## Zea mays ZEAMMB73_Zm00001d046583 – 40S ribosomal protein S14 [B6T522]

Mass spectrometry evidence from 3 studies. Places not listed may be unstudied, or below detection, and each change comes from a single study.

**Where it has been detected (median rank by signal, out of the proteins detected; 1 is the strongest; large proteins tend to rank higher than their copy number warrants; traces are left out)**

* leaf | no. 370 of 1500 (1 study)
* callus | no. 650 of 1100 (1 study)
* embryo | no. 920 of 1400 (1 study)

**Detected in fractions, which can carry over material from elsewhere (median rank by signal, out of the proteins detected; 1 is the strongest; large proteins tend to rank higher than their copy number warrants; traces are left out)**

* root, soluble fraction | no. 57 of 1100 (1 study)

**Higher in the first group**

* mature embryo vs immature embryo, in mature zygotic embryos of maize Tuxpeño VS-535 vs immature zygotic embryos of maize Tuxpeño VS-535: 2-fold (n=3)
* PEG osmotic stress vs control in tolerant line, in leaves of popcorn maize seedlings of the osmotic-tolerant inbred line 1824-2: 2.5-fold (n=3)
* PEG osmotic stress vs control in sensitive line, in leaves of popcorn maize seedlings of the osmotic-sensitive inbred line 1877-3: 7.1-fold (n=3)